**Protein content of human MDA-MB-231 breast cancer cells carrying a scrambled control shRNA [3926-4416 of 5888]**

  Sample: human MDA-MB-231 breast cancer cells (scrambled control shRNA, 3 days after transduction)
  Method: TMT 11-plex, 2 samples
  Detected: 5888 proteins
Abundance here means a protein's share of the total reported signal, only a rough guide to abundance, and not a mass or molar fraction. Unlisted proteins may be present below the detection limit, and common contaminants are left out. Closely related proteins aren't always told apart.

| gene name | amount (ppm) |
| --- | --- |
| FTO | 29 |
| GNG5 | 29 |
| RING1 | 29 |
| LHPP | 29 |
| SLC2A1 | 29 |
| TRIAP1 | 29 |
| FAM210A | 29 |
| ESAM | 29 |
| CHCHD2 | 29 |
| MICAL3 | 29 |
| UTP23 | 29 |
| CHID1 | 29 |
| SSH3 | 29 |
| H2BC14 | 29 |
| HSBP1 | 29 |
| ZNF217 | 29 |
| TSC22D2 | 29 |
| ARF5 | 29 |
| SGPP1 | 29 |
| PPP6R1 | 29 |
| CLU | 29 |
| ZMYND11 | 29 |
| RCC1L | 29 |
| POU2F1 | 29 |
| TM9SF4 | 29 |
| METTL13 | 29 |
| FNDC3A | 29 |
| CIR1 | 29 |
| KANK1 | 29 |
| RBBP9 | 29 |
| USP4 | 29 |
| CHMP6 | 29 |
| PTPA | 29 |
| ATAD2 | 29 |
| BECN1 | 29 |
| POLR3C | 29 |
| LLGL2 | 29 |
| FAM83H | 29 |
| SMYD2 | 28 |
| YOD1 | 28 |
| IRF9 | 28 |
| TSPYL5 | 28 |
| MRPL35 | 28 |
| TRIM2 | 28 |
| FAM111A | 28 |
| MICOS10 | 28 |
| MTIF3 | 28 |
| RIOX1 | 28 |
| DHRS7B | 28 |
| LTV1 | 28 |
| TMCO1 | 28 |
| WDR45B | 28 |
| RPP25L | 28 |
| RNASEH2C | 28 |
| TM9SF2 | 28 |
| TRUB1 | 28 |
| SH3BP5L | 28 |
| SERPINA3 | 28 |
| ARK2N | 28 |
| BTAF1 | 28 |
| FSAF1 | 28 |
| HDHD5 | 28 |
| SURF4 | 28 |
| GRB10 | 28 |
| DTNBP1 | 28 |
| GTF2H1 | 28 |
| ELP2 | 28 |
| ARFRP1 | 28 |
| CASP7 | 28 |
| RELB | 28 |
| RELCH | 28 |
| MDM2 | 28 |
| MED4 | 28 |
| THG1L | 28 |
| PRKAB1 | 28 |
| CDK7 | 28 |
| TMEM11 | 28 |
| PDS5B | 28 |
| NRBF2 | 28 |
| RASAL1 | 28 |
| WNT3A | 28 |
| LRRC20 | 28 |
| SRGAP1 | 28 |
| ACSL5 | 28 |
| TLE3 | 28 |
| BCL6 | 28 |
| ARFGEF2 | 28 |
| MED15 | 28 |
| COMMD4 | 27 |
| SDF2L1 | 27 |
| RAPGEF6 | 27 |
| SPINT1 | 27 |
| LLPH | 27 |
| KCTD5 | 27 |
| MYADM | 27 |
| RIOK2 | 27 |
| NELFCD | 27 |
| AAR2 | 27 |
| TIMM21 | 27 |
| NAA16 | 27 |
| SEC63 | 27 |
| KYNU | 27 |
| NFKBIE | 27 |
| DCAF7 | 27 |
| ZGPAT | 27 |
| ADA | 27 |
| NANOG | 27 |
| MED10 | 27 |
| RPP38 | 27 |
| NFYB | 27 |
| OCLN | 27 |
| ING1 | 27 |
| MGST1 | 27 |
| RBCK1 | 27 |
| GMIP | 27 |
| MMAB | 27 |
| PTPRM | 27 |
| DDX49 | 27 |
| VPS13C | 27 |
| PRCP | 27 |
| TKFC | 27 |
| TRA2A | 27 |
| ELF1 | 27 |
| SREK1 | 27 |
| RRP8 | 27 |
| UBQLN4 | 27 |
| SMG8 | 27 |
| NAPRT | 27 |
| MND1 | 27 |
| SELENOH | 27 |
| TRADD | 27 |
| ZNF451 | 27 |
| UQCRQ | 27 |
| SKA3 | 27 |
| OXA1L | 27 |
| ZNF384 | 27 |
| SLPI | 27 |
| WASHC4 | 27 |
| ATP2B4 | 27 |
| MT1F | 27 |
| OSBPL2 | 26 |
| KYAT1 | 26 |
| ZC3H13 | 26 |
| SNF8 | 26 |
| MRPS11 | 26 |
| DLG3 | 26 |
| ACADS | 26 |
| TRIM5 | 26 |
| TDRD3 | 26 |
| C1D | 26 |
| MAST4 | 26 |
| MRPL57 | 26 |
| UBE4B | 26 |
| WIPI1 | 26 |
| ISOC2 | 26 |
| RABGGTB | 26 |
| MPC2 | 26 |
| YPEL5 | 26 |
| ZC2HC1A | 26 |
| MOCS1 | 26 |
| GABARAP | 26 |
| ORC6 | 26 |
| NOB1 | 26 |
| MTMR14 | 26 |
| DYNLT1 | 26 |
| RBM7 | 26 |
| SCO2 | 26 |
| CINP | 26 |
| TIMM22 | 26 |
| LANCL1 | 26 |
| PTGFRN | 26 |
| MRPL27 | 26 |
| AP2S1 | 26 |
| TAF10 | 26 |
| SLC35F6 | 26 |
| NVL | 26 |
| GPN1 | 26 |
| RBKS | 26 |
| CRYL1 | 26 |
| ING5 | 26 |
| ZFYVE21 | 26 |
| ZNF281 | 26 |
| POMP | 26 |
| MFF | 26 |
| WASHC3 | 26 |
| MGLL | 26 |
| MED28 | 26 |
| KATNB1 | 25 |
| STX6 | 25 |
| USP8 | 25 |
| SPG7 | 25 |
| WBP4 | 25 |
| MAGI1 | 25 |
| ARHGAP12 | 25 |
| ISCU | 25 |
| VPS26C | 25 |
| BOD1 | 25 |
| BCKDHA | 25 |
| MAPK9 | 25 |
| MEMO1 | 25 |
| LSR | 25 |
| NAV3 | 25 |
| RPL22L1 | 25 |
| PLD3 | 25 |
| ATP6V0A1 | 25 |
| MRPL42 | 25 |
| PALMD | 25 |
| POLA1 | 25 |
| CDC25C | 25 |
| SF3B4 | 25 |
| AACS | 25 |
| SAV1 | 25 |
| CPEB4 | 25 |
| GHDC | 25 |
| FBXO28 | 25 |
| ALAD | 25 |
| IL6ST | 25 |
| SSBP3 | 25 |
| RC3H1 | 25 |
| CARMIL1 | 25 |
| NECAP1 | 25 |
| EPHX1 | 25 |
| RNASET2 | 25 |
| TRERF1 | 25 |
| JMJD1C | 25 |
| ATP12A | 25 |
| CTIF | 25 |
| ISOC1 | 25 |
| CBX8 | 25 |
| MCU | 25 |
| ARFGEF1 | 25 |
| MTHFS | 25 |
| MIB1 | 25 |
| SCAMP4 | 24 |
| PUDP | 24 |
| HDAC6 | 24 |
| HPF1 | 24 |
| TAB2 | 24 |
| NUP188 | 24 |
| LIG4 | 24 |
| ZFX | 24 |
| INTS11 | 24 |
| SELENBP1 | 24 |
| VPS26B | 24 |
| SPRYD7 | 24 |
| GORASP1 | 24 |
| GTSE1 | 24 |
| PSD3 | 24 |
| MKLN1 | 24 |
| ERGIC3 | 24 |
| PRKAG1 | 24 |
| LAMTOR1 | 24 |
| SURF1 | 24 |
| CRTC1 | 24 |
| DPYSL3 | 24 |
| IAH1 | 24 |
| DECR2 | 24 |
| PEX5 | 24 |
| PARP2 | 24 |
| TOX4 | 24 |
| SDHAF4 | 24 |
| GALNT5 | 24 |
| MTMR6 | 24 |
| EHHADH | 24 |
| NAT1 | 24 |
| LANCL2 | 24 |
| NCKIPSD | 24 |
| CRELD1 | 24 |
| TCF20 | 24 |
| FHIP2A | 24 |
| GMPR | 24 |
| HMCES | 24 |
| CPT1A | 24 |
| PINX1 | 24 |
| ARHGAP10 | 24 |
| PRIM2 | 24 |
| DHRS1 | 24 |
| NSUN5 | 24 |
| COQ8A | 24 |
| KCTD3 | 24 |
| NBAS | 24 |
| HSPA2 | 23 |
| RSBN1L | 23 |
| DOCK5 | 23 |
| DCAF10 | 23 |
| CTSS | 23 |
| ERLEC1 | 23 |
| SEMA7A | 23 |
| ALDH3A1 | 23 |
| ATP5MJ | 23 |
| TCEA3 | 23 |
| GNA13 | 23 |
| ANXA13 | 23 |
| CTDSPL2 | 23 |
| UQCC1 | 23 |
| COX16 | 23 |
| STOM | 23 |
| PCF11 | 23 |
| SORT1 | 23 |
| MRPS14 | 23 |
| DTD1 | 23 |
| CLGN | 23 |
| CHD5 | 23 |
| TOMM6 | 23 |
| USP11 | 23 |
| CDC7 | 23 |
| DNAJB14 | 23 |
| MEF2D | 23 |
| PPIL2 | 23 |
| NUDT19 | 23 |
| FLYWCH2 | 23 |
| HDHD2 | 23 |
| RLIG1 | 23 |
| PAK1 | 23 |
| ACBD5 | 23 |
| EP400 | 23 |
| GOSR1 | 23 |
| EIF1 | 23 |
| BRD3 | 23 |
| NUBP1 | 23 |
| HDDC3 | 23 |
| TMX2 | 23 |
| MLST8 | 23 |
| RASA3 | 23 |
| C1orf122 | 23 |
| CRYAB | 23 |
| PHF2 | 23 |
| LSM1 | 23 |
| RAB9A | 23 |
| FAM32A | 23 |
| FBP2 | 23 |
| MTMR12 | 23 |
| MELK | 23 |
| POLR3F | 23 |
| RPTOR | 23 |
| EARS2 | 23 |
| PNO1 | 23 |
| NCOA3 | 23 |
| ZNF280C | 23 |
| DGCR8 | 23 |
| MAML2 | 23 |
| NCOA7 | 23 |
| BIRC6 | 23 |
| FGD4 | 22 |
| MRPS12 | 22 |
| SNAPIN | 22 |
| BRMS1L | 22 |
| TAF9 | 22 |
| FOXO3 | 22 |
| GATC | 22 |
| SAMD4B | 22 |
| AURKB | 22 |
| NFATC2IP | 22 |
| BRCC3 | 22 |
| IPO9 | 22 |
| PLEKHB2 | 22 |
| ZMYM2 | 22 |
| CDK9 | 22 |
| MAPK13 | 22 |
| PRORP | 22 |
| BCKDHB | 22 |
| LCP1 | 22 |
| RAB34 | 22 |
| MACO1 | 22 |
| STX16 | 22 |
| IVNS1ABP | 22 |
| BPHL | 22 |
| TXN2 | 22 |
| SSU72 | 22 |
| COMMD9 | 22 |
| NSMCE1 | 22 |
| MUC5AC | 22 |
| LDLRAP1 | 22 |
| LYRM4 | 22 |
| SRXN1 | 22 |
| ANKMY2 | 22 |
| PSMB9 | 22 |
| MRPL10 | 22 |
| WNT2B | 22 |
| BAG4 | 22 |
| DES | 22 |
| HLA-E | 22 |
| DROSHA | 22 |
| NUP42 | 22 |
| RBM38 | 22 |
| SLC30A9 | 22 |
| CXXC1 | 22 |
| ABI2 | 22 |
| HMG20B | 22 |
| PCBP4 | 22 |
| UNK | 22 |
| C17orf75 | 22 |
| ISCA2 | 22 |
| NADSYN1 | 22 |
| TPBG | 22 |
| MOCS2 | 22 |
| ARL6IP1 | 22 |
| NDUFB5 | 22 |
| MFGE8 | 22 |
| ATP6AP1 | 22 |
| POLRMT | 22 |
| WASHC5 | 22 |
| UBQLN2 | 22 |
| PPTC7 | 22 |
| IRF2 | 22 |
| ERF | 22 |
| STT3A | 22 |
| UBE2J1 | 22 |
| ACSS3 | 22 |
| UBE3C | 22 |
| MTMR1 | 22 |
| ATP13A1 | 21 |
| EMC10 | 21 |
| COPS7B | 21 |
| ZNF787 | 21 |
| MRPL32 | 21 |
| BTN2A1 | 21 |
| ARL1 | 21 |
| LIN37 | 21 |
| MAVS | 21 |
| SELENOO | 21 |
| ATG5 | 21 |
| USP13 | 21 |
| PEX19 | 21 |
| NDUFA13 | 21 |
| POLG | 21 |
| GOLPH3 | 21 |
| TNFRSF12A | 21 |
| SMG6 | 21 |
| ZNF143 | 21 |
| C1GALT1 | 21 |
| NDUFAB1 | 21 |
| GTPBP3 | 21 |
| TUT7 | 21 |
| UQCC3 | 21 |
| IRS1 | 21 |
| MAP3K2 | 21 |
| PARS2 | 21 |
| KATNA1 | 21 |
| GFER | 21 |
| AGO1 | 21 |
| CAMK1D | 21 |
| NFKBIA | 21 |
| PGM2L1 | 21 |
| POP7 | 21 |
| INPP5F | 21 |
| ASDURF | 21 |
| ARHGEF5 | 21 |
| ESRP2 | 21 |
| HELZ2 | 21 |
| MTO1 | 21 |
| AKT3 | 21 |
| CISD3 | 21 |
| RIN1 | 21 |
| SH3BP1 | 21 |
| RECQL5 | 21 |
| COMMD3 | 21 |
| TOR1A | 21 |
| ARAF | 21 |
| ARMCX2 | 21 |
| REL | 21 |
| COG3 | 21 |
| FADS2 | 21 |
| MTERF3 | 21 |
| BACH1 | 21 |
| GRK2 | 21 |
| DHRS4 | 21 |
| MEN1 | 21 |
| PPP1R11 | 21 |
| SACS | 21 |
| NGLY1 | 21 |
| MRPS33 | 21 |
| MAP2K4 | 21 |
| NCK2 | 21 |
| KIF21A | 21 |
| CDK17 | 21 |
| FCHSD1 | 21 |
| GAN | 20 |
| FHL3 | 20 |
| RFX1 | 20 |
| CCDC97 | 20 |
| MMAA | 20 |
| BST2 | 20 |
| STRIP1 | 20 |
| SPG21 | 20 |
| APOE | 20 |
| ARRB2 | 20 |
| ZNF148 | 20 |
| STX8 | 20 |
| NEBL | 20 |
| RBMS3 | 20 |